# cp3 (Hemelipoglyco-carrier protein CP3), Ixodes ricinus

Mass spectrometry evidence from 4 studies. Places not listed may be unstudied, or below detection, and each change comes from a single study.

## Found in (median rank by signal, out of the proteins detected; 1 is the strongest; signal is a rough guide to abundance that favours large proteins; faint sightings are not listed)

- hemocytes — rank 56 of 220 (1 study)
- midgut — rank 210 of 610 (2 studies, 160 to 250)

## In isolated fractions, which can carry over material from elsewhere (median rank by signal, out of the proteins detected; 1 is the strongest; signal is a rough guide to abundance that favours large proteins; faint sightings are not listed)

- hemolymph plasma, blood plasma — rank 2 of 310 (1 study)
- saliva (Ixodes ricinus with Mus musculus) — rank 7 of 77 (1 study)

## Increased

- blood feeding vs serum feeding, in midgut of Ixodes ricinus nymphs: quantified only in blood-fed (n=3)